**Human brain organoid proteome after infection with the prototypic Oropouche virus strain BeAn (1 to 237 of 712)**

Oropouche virus is an emerging orthobunyavirus with a segmented, negative-sense RNA genome, and it has recently been linked to congenital malformations. Human brain organoids grown from induced pluripotent stem cells were infected with the prototypic BeAn strain and compared with mock-infected organoids. Organoids let researchers study how an infection affects developing human neural tissue.

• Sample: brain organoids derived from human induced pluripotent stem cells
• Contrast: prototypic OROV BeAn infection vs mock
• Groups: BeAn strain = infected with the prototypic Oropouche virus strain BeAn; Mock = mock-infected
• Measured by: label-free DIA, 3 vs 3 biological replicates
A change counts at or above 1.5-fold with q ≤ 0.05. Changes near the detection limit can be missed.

Of 5003 proteins tested, 78 were higher and 634 lower in “BeAn strain” than in “Mock”.

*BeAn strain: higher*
• Nucleoprotein (N) from Oropouche virus  140×, 3/3 agree
• Raftlin (RFTN1)  2.8×, 3/3 agree
• Protein lin-28 homolog B (LIN28B)  2.8×, 3/3 agree
• Histone H1.3 (H1-3)  2.6×, 3/3 agree
• Plasma membrane calcium-transporting ATPase 3 (ATP2B3)  2.4×, 3/3 agree
• Glycerophosphocholine phosphodiesterase GPCPD1 (GPCPD1)  2.3×, 3/3 agree
• N-chimaerin (CHN1)  2.2×, 3/3 agree
• Desmoplakin (DSP)  2.1×, 3/3 agree
• Endoplasmic reticulum aminopeptidase 1 (ERAP1)  2×, 3/3 agree
• POU domain, class 2, transcription factor 1 (POU2F1)  1.9×, 3/3 agree
• Neurofilament medium polypeptide (NEFM)  1.9×, 3/3 agree
• BEN domain-containing protein 3 (BEND3)  1.9×, 3/3 agree
• Signal transducer and activator of transcription 1-alpha/beta (STAT1)  1.8×, 3/3 agree
• Chromatin assembly factor 1 subunit B (CHAF1B)  1.8×, 3/3 agree
• Exosome complex component RRP46 (EXOSC5)  1.8×, 3/3 agree
• Nuclear factor NF-kappa-B p105 subunit (NFKB1)  1.8×, 2/2 agree
• Ubiquitin thioesterase OTU1 (YOD1)  1.8×, 3/3 agree
• Histone H2B type 1-L (H2BC13)  1.8×, 3/3 agree
• UDP-glucose 6-dehydrogenase (UGDH)  1.8×, 3/3 agree
• Tonsoku-like protein (TONSL)  1.7×, 3/3 agree
• Ubiquitin carboxyl-terminal hydrolase 40 (USP40)  1.7×, 3/3 agree
• E3 ubiquitin-protein ligase TRIM36 (TRIM36)  1.7×, 3/3 agree
• DNA replication licensing factor MCM7 (MCM7)  1.7×, 3/3 agree
• Upstream-binding protein 1 (UBP1)  1.7×, 3/3 agree
• DNA replication licensing factor MCM5 (MCM5)  1.7×, 3/3 agree
• Histone H2B type 1-A (H2BC1)  1.7×, 3/3 agree
• Histone H1.5 (H1-5)  1.7×, 3/3 agree
• Serine/threonine-protein kinase Nek9 (NEK9)  1.7×, 3/3 agree
• Integrin alpha-2 (ITGA2)  1.7×, 3/3 agree
• Histone H4 (H4C1)  1.7×, 3/3 agree
• Histone H1.2 (H1-2)  1.7×, 3/3 agree
• DNA replication licensing factor MCM2 (MCM2)  1.7×, 3/3 agree
• Kelch repeat and BTB domain-containing protein 11 (KBTBD11)  1.7×, 3/3 agree
• Carboxyl-terminal PDZ ligand of neuronal nitric oxide synthase protein (NOS1AP)  1.7×, 3/3 agree
• HAUS augmin-like complex subunit 3 (HAUS3)  1.7×, 2/2 agree
• Pre-mRNA-processing factor 39 (PRPF39)  1.7×, 3/3 agree
• Zinc finger protein 219 (ZNF219)  1.7×, 3/3 agree
• Spermine synthase (SMS)  1.6×, 3/3 agree
• Peptidyl-prolyl cis-trans isomerase FKBP5 (FKBP5)  1.6×, 3/3 agree
• Glucocorticoid modulatory element-binding protein 2 (GMEB2)  1.6×, 3/3 agree
• Cyclin-Y (CCNY)  1.6×, 2/2 agree
• Transformer-2 protein homolog alpha (TRA2A)  1.6×, 3/3 agree
• Zinc finger protein 521 (ZNF521)  1.6×, 3/3 agree
• N-sulphoglucosamine sulphohydrolase (SGSH)  1.6×, 3/3 agree
• tRNA selenocysteine 1-associated protein 1 (TRNAU1AP)  1.6×, 3/3 agree
• High mobility group protein HMG-I/HMG-Y (HMGA1)  1.6×, 3/3 agree
• Guanine nucleotide-binding protein subunit beta-4 (GNB4)  1.6×, 3/3 agree
• Protein RCC2 (RCC2)  1.6×, 3/3 agree
• Extended synaptotagmin-1 (ESYT1)  1.6×, 3/3 agree
• Centromere protein V (CENPV)  1.6×, 3/3 agree
• Transgelin-3 (TAGLN3)  1.6×, 3/3 agree
• Forkhead box protein K2 (FOXK2)  1.6×, 3/3 agree
• DNA replication licensing factor MCM3 (MCM3)  1.6×, 3/3 agree
• Zinc finger protein 423 (ZNF423)  1.6×, 3/3 agree
• WD repeat and HMG-box DNA-binding protein 1 (WDHD1)  1.6×, 3/3 agree
• Histone H2B type 1-J (H2BC11/H2BC21)  1.6×, 3/3 agree
• Annexin A1 (ANXA1)  1.6×, 2/2 agree
• Importin-11 (IPO11)  1.6×, 3/3 agree
• Histone H1.4 (H1-4)  1.6×, 3/3 agree
• Prostaglandin reductase 1 (PTGR1)  1.6×, 3/3 agree
• Myb/SANT-like DNA-binding domain-containing protein 2 (MSANTD2)  1.5×, 3/3 agree
• 1-phosphatidylinositol 4,5-bisphosphate phosphodiesterase eta-1 (PLCH1)  1.5×, 3/3 agree
• Tubulin beta-2B chain (TUBB2B)  1.5×, 3/3 agree
• DNA replication licensing factor MCM4 (MCM4)  1.5×, 3/3 agree
• von Willebrand factor A domain-containing protein 5A (VWA5A)  1.5×, 3/3 agree
• Histone-arginine methyltransferase CARM1 (CARM1)  1.5×, 3/3 agree
• Transcriptional repressor CTCF (CTCF)  1.5×, 3/3 agree
• Acidic leucine-rich nuclear phosphoprotein 32 family member A (ANP32A)  1.5×, 3/3 agree
• Cytosolic acyl coenzyme A thioester hydrolase (ACOT7)  1.5×, 3/3 agree
• Tubulin beta-2A chain (TUBB2A)  1.5×, 3/3 agree
• Poly [ADP-ribose] polymerase 1 (PARP1)  1.5×, 3/3 agree
• Pyrroline-5-carboxylate reductase 3 (PYCR3)  1.5×, 3/3 agree
• Calpain-2 catalytic subunit (CAPN2)  1.5×, 3/3 agree
• Cleavage stimulation factor subunit 1 (CSTF1)  1.5×, 3/3 agree
• Diphthine methyl ester synthase (DPH5)  1.5×, 3/3 agree
• Zinc finger protein 280C (ZNF280C)  1.5×, 3/3 agree
• Cystathionine gamma-lyase (CTH)  1.5×, 3/3 agree
• Kinetochore-associated protein NSL1 homolog (NSL1)  1.5×, 3/3 agree

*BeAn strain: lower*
• Chromatin target of PRMT1 protein (CHTOP)  15×, 3/3 agree
• Coiled-coil-helix-coiled-coil-helix domain-containing protein 2 (CHCHD2)  12×, 3/3 agree
• Extracellular sulfatase Sulf-2 (SULF2)  9.5×, 2/2 agree
• Acyl-CoA 6-desaturase (FADS2)  8.9×, 2/2 agree
• Chloride intracellular channel protein 6 (CLIC6)  8.5×, 3/3 agree
• 5'-3' exonuclease PLD3 (PLD3)  8.3×, 3/3 agree
• Amyloid-beta precursor protein (APP)  7.8×, 3/3 agree
• UPF0488 protein C8orf33 (C8orf33)  7.4×, 2/2 agree
• Probable ATP-dependent RNA helicase DDX56 (DDX56)  6.7×, 2/2 agree
• DNA-directed RNA polymerase II subunit RPB7 (POLR2G)  6.7×, 2/2 agree
• Leucine-rich repeat neuronal protein 1 (LRRN1)  6.1×, 3/3 agree
• TRPM8 channel-associated factor 1 (TCAF1)  5.8×, 3/3 agree
• Retrotransposon-derived protein PEG10 (PEG10)  5.8×, 3/3 agree
• Y-box-binding protein 1 (YBX1)  5.7×, 3/3 agree
• Serine incorporator 1 (SERINC1)  5.7×, 3/3 agree
• Glycosyltransferase 8 domain-containing protein 1 (GLT8D1)  5.7×, 2/2 agree
• E3 ubiquitin-protein ligase Praja-1 (PJA1)  5.6×, 3/3 agree
• Laminin subunit beta-1 (LAMB1)  5.6×, 3/3 agree
• Collagen alpha-1(VI) chain (COL6A1)  5.6×, 3/3 agree
• Integral membrane protein 2B (ITM2B)  5.5×, 2/2 agree
• SPATS2-like protein (SPATS2L)  5.5×, 3/3 agree
• RNA-binding protein 47 (RBM47)  5.4×, 2/2 agree
• Collagen alpha-1(XVIII) chain (COL18A1)  5.4×, 3/3 agree
• Programmed cell death protein 4 (PDCD4)  5.1×, 3/3 agree
• Y-box-binding protein 3 (YBX3)  5.1×, 2/2 agree
• RNA-binding protein 3 (RBM3)  4.8×, 3/3 agree
• Large ribosomal subunit protein eL43 (RPL37A)  4.8×, 3/3 agree
• Sodium/myo-inositol cotransporter (SLC5A3)  4.8×, 3/3 agree
• Carboxypeptidase E (CPE)  4.8×, 2/2 agree
• Peptidyl-prolyl cis-trans isomerase FKBP8 (FKBP8)  4.7×, 3/3 agree
• Renin receptor (ATP6AP2)  4.6×, 3/3 agree
• Neurocan core protein (NCAN)  4.5×, 2/2 agree
• SNW domain-containing protein 1 (SNW1)  4.5×, 3/3 agree
• Large ribosomal subunit protein eL31 (RPL31)  4.4×, 3/3 agree
• Phospholipid transfer protein (PLTP)  4.3×, 3/3 agree
• RNA-binding protein PNO1 (PNO1)  4.2×, 3/3 agree
• Zinc finger MYND domain-containing protein 10 (ZMYND10)  4×, 3/3 agree
• YTH domain-containing family protein 2 (YTHDF2)  4×, 3/3 agree
• Influenza virus NS1A-binding protein (IVNS1ABP)  4×, 3/3 agree
• Signal transducer and activator of transcription 3 (STAT3)  4×, 3/3 agree
• Casein kinase I isoform delta (CSNK1D)  4×, 2/2 agree
• Microfibrillar-associated protein 1 (MFAP1)  4×, 3/3 agree
• tRNA (34-2'-O)-methyltransferase regulator WDR6 (WDR6)  3.9×, 2/2 agree
• DNA-directed RNA polymerase II subunit RPB2 (POLR2B)  3.9×, 3/3 agree
• Transcription initiation factor TFIID subunit 7 (TAF7)  3.8×, 3/3 agree
• CD63 antigen (CD63)  3.7×, 3/3 agree
• Stromal interaction molecule 2 (STIM2)  3.7×, 3/3 agree
• OCIA domain-containing protein 1 (OCIAD1)  3.7×, 3/3 agree
• PRKC apoptosis WT1 regulator protein (PAWR)  3.6×, 2/2 agree
• G-protein coupled receptor family C group 5 member C (GPRC5C)  3.6×, 2/2 agree
• Nucleolar and spindle-associated protein 1 (NUSAP1)  3.6×, 2/2 agree
• Ashwin (C2orf49)  3.5×, 3/3 agree
• Retrotransposon Gag-like protein 8C (RTL8C)  3.5×, 3/3 agree
• Large ribosomal subunit protein eL21 (RPL21)  3.5×, 3/3 agree
• Selenoprotein N (SELENON)  3.5×, 2/2 agree
• Zinc finger FYVE domain-containing protein 16 (ZFYVE16)  3.5×, 3/3 agree
• Transcription factor SOX-5 (SOX5)  3.5×, 2/2 agree
• Ribosomal protein eS27-like (RPS27L)  3.4×, 3/3 agree
• Splicing factor ESS-2 homolog (ESS2)  3.4×, 2/2 agree
• Protocadherin-16 (DCHS1)  3.4×, 3/3 agree
• Lysine-specific demethylase 5C (KDM5C)  3.3×, 3/3 agree
• ATP-dependent RNA helicase DDX24 (DDX24)  3.3×, 3/3 agree
• CUGBP Elav-like family member 2 (CELF2)  3.3×, 3/3 agree
• U4/U6.U5 small nuclear ribonucleoprotein 27 kDa protein (SNRNP27)  3.3×, 3/3 agree
• Large ribosomal subunit protein eL27 (RPL27)  3.3×, 3/3 agree
• Pumilio homolog 1 (PUM1)  3.3×, 3/3 agree
• Ribosomal L1 domain-containing protein 1 (RSL1D1)  3.3×, 3/3 agree
• T-box brain protein 1 (TBR1)  3.2×, 3/3 agree
• Small ribosomal subunit protein uS14 (RPS29)  3.2×, 3/3 agree
• Anion exchange protein 2 (SLC4A2)  3.2×, 3/3 agree
• Large ribosomal subunit protein eL19 (RPL19)  3.2×, 3/3 agree
• Lanosterol 14-alpha demethylase (CYP51A1)  3.2×, 3/3 agree
• Beta-1,4-glucuronyltransferase 1 (B4GAT1)  3.2×, 2/2 agree
• Large ribosomal subunit protein uL15 (RPL27A)  3.2×, 3/3 agree
• Ribonucleoprotein PTB-binding 1 (RAVER1)  3.2×, 3/3 agree
• Ribosomal protein eL42-like (RPL36AL)  3.2×, 3/3 agree
• Major prion protein (PRNP)  3.2×, 2/2 agree
• Large ribosomal subunit protein eL36 (RPL36)  3.1×, 3/3 agree
• Large ribosomal subunit protein eL6 (RPL6)  3.1×, 3/3 agree
• Large ribosomal subunit protein eL32 (RPL32)  3.1×, 3/3 agree
• Ribosome production factor 2 homolog (RPF2)  3×, 2/2 agree
• Large ribosomal subunit protein eL28 (RPL28)  3×, 3/3 agree
• Ubiquitin-like FUBI-ribosomal protein eS30 fusion protein (FAU)  3×, 3/3 agree
• DNA-directed RNA polymerase II subunit RPB1 (POLR2A)  3×, 2/2 agree
• Iron-sulfur cluster assembly enzyme ISCU (ISCU)  3×, 3/3 agree
• CCHC-type zinc finger nucleic acid binding protein (CNBP)  3×, 3/3 agree
• Small ribosomal subunit protein eS19 (RPS19)  3×, 3/3 agree
• MKI67 FHA domain-interacting nucleolar phosphoprotein (NIFK)  3×, 2/2 agree
• Large ribosomal subunit protein eL24 (RPL24)  3×, 3/3 agree
• Transmembrane protein 33 (TMEM33)  2.9×, 3/3 agree
• MFS-type transporter SLC18B1 (SLC18B1)  2.9×, 3/3 agree
• Melanoma-associated antigen D4 (MAGED4)  2.9×, 3/3 agree
• Large ribosomal subunit protein eL34 (RPL34)  2.9×, 3/3 agree
• Holocytochrome c-type synthase (HCCS)  2.9×, 3/3 agree

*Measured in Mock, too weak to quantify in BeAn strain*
• U3 small nucleolar RNA-associated protein 18 homolog (UTP18)  3/3 replicates
• U3 small nucleolar RNA-associated protein 14 homolog A (UTP14A)  3/3 replicates
• Cyclin-dependent kinase 14 (CDK14)  3/3 replicates
• Testis-specific Y-encoded-like protein 1 (TSPYL1)  3/3 replicates
• Mapk-regulated corepressor-interacting protein 1 (MCRIP1)  3/3 replicates
• Ubiquitin-like protein 5 (UBL5)  3/3 replicates
• Decreased expression in renal and prostate cancer protein (DERPC)  3/3 replicates
• Polymerase delta-interacting protein 3 (POLDIP3)  3/3 replicates
• Insulin-like growth factor-binding protein 2 (IGFBP2)  3/3 replicates
• Stearoyl-CoA desaturase (SCD)  3/3 replicates
• Follistatin-related protein 1 (FSTL1)  3/3 replicates
• SLC35A4 upstream open reading frame protein (SLC35A4)  3/3 replicates
• Protein kinase C-binding protein NELL2 (NELL2)  3/3 replicates
• Protein NYNRIN (NYNRIN)  3/3 replicates
• Laminin subunit alpha-5 (LAMA5)  3/3 replicates
• DDB1- and CUL4-associated factor 13 (DCAF13)  3/3 replicates
• Nucleolar protein 6 (NOL6)  3/3 replicates
• Golgi membrane protein 1 (GOLM1)  3/3 replicates
• Pigment epithelium-derived factor (SERPINF1)  3/3 replicates
• Glia-derived nexin (SERPINE2)  3/3 replicates
• Podocalyxin-like protein 2 (PODXL2)  3/3 replicates
• Basement membrane-specific heparan sulfate proteoglycan core protein (HSPG2)  3/3 replicates
• Low-density lipoprotein receptor-related protein 1B (LRP1B)  3/3 replicates
• Immunoglobulin superfamily containing leucine-rich repeat protein 2 (ISLR2)  3/3 replicates
• Nidogen-2 (NID2)  3/3 replicates
• Ribosomal protein uL30-like (RPL7L1)  3/3 replicates
• Mitochondrial import inner membrane translocase subunit Tim17-B (TIMM17B)  3/3 replicates
• Mitochondrial import inner membrane translocase subunit Tim23 (TIMM23)  3/3 replicates
• Microtubule cross-linking factor 2 (MTCL2)  3/3 replicates
• Insulin-like growth factor-binding protein 7 (IGFBP7)  3/3 replicates
• Reelin (RELN)  3/3 replicates
• Calsyntenin-1 (CLSTN1)  3/3 replicates
• Cingulin-like protein 1 (CGNL1)  3/3 replicates
• Complement C1q tumor necrosis factor-related protein 5 (C1QTNF5)  3/3 replicates
• UAP56-interacting factor (FYTTD1)  3/3 replicates
• Alpha-galactosidase A (GLA)  3/3 replicates
• Folate receptor alpha (FOLR1)  3/3 replicates
• Cystatin-C (CST3)  3/3 replicates
• Probable RNA-binding protein 19 (RBM19)  3/3 replicates
• Glutaminase kidney isoform, mitochondrial (GLS)  3/3 replicates
• DnaJ homolog subfamily B member 5 (DNAJB5)  3/3 replicates
• La-related protein 4 (LARP4)  3/3 replicates
• Multiple epidermal growth factor-like domains protein 10 (MEGF10)  3/3 replicates
• U3 small nucleolar ribonucleoprotein protein IMP4 (IMP4)  3/3 replicates
• Laminin subunit gamma-1 (LAMC1)  3/3 replicates
• Neural cell adhesion molecule L1-like protein (CHL1)  3/3 replicates
• Adrenodoxin, mitochondrial (FDX1)  3/3 replicates
• Mannan-binding lectin serine protease 1 (MASP1)  3/3 replicates
• Kelch-like protein 7 (KLHL7)  3/3 replicates
• ADP-ribosylation factor-binding protein GGA2 (GGA2)  3/3 replicates
• Peroxidasin homolog (PXDN)  3/3 replicates
• Zinc finger protein 503 (ZNF503)  3/3 replicates
• Selenoprotein S (SELENOS)  3/3 replicates
• ATP synthase mitochondrial F1 complex assembly factor 2 (ATPAF2)  3/3 replicates
• H(+)/Cl(-) exchange transporter 7 (CLCN7)  3/3 replicates
• Splicing regulator SDE2 (SDE2)  3/3 replicates
• Protein FAM32A (FAM32A)  3/3 replicates
• Insulin receptor substrate 4 (IRS4)  3/3 replicates
• RNA-binding motif, single-stranded-interacting protein 1 (RBMS1)  3/3 replicates
• Protein GOLM2 (GOLM2)  3/3 replicates
• Eukaryotic translation initiation factor 1b (EIF1B)  3/3 replicates
• Protein PRRC2B (PRRC2B)  3/3 replicates
• Melanoma-associated antigen D1 (MAGED1)  3/3 replicates
• Amyloid beta precursor like protein 2 (APLP2)  3/3 replicates
• E3 ubiquitin-protein ligase Praja-2 (PJA2)  3/3 replicates

The viral nucleoprotein is by far the largest increase, confirming infection. STAT1 and NF-kB p105 rise, consistent with an innate immune response. The DNA replication licensing factors MCM3, MCM5 and MCM7 also rise. Many secreted and extracellular matrix proteins fall or are not detected in infected organoids, including laminin beta-1, collagens VI and XVIII, IGFBP2, IGFBP7 and FSTL1. So do nucleolar ribosome-biogenesis factors such as UTP14A and UTP18. Infection causes extensive death of neural progenitors, so part of the change may come from a shift in cell composition.